**clpP – ATP-dependent Clp protease proteolytic subunit, Helicobacter pylori**

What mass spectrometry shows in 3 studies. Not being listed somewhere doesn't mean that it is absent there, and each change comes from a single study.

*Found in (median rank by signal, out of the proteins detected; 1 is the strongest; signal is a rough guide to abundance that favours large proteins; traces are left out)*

cultured cells — no. 290 of 1100 (3 studies, 180 to 440)

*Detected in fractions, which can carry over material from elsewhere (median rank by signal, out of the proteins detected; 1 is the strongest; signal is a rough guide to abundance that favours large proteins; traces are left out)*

cultured cells, shaving supernatant — no. 140 of 800 (1 study)

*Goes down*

trypsin shaving vs no trypsin, 20 min, unfixed cells, in shaving supernatant of live Helicobacter pylori strain J99 cells: 1.5x (n=4)
trypsin shaving vs no trypsin, 30 min, unfixed cells, in shaving supernatant of live Helicobacter pylori strain J99 cells: 1.6x (n=4)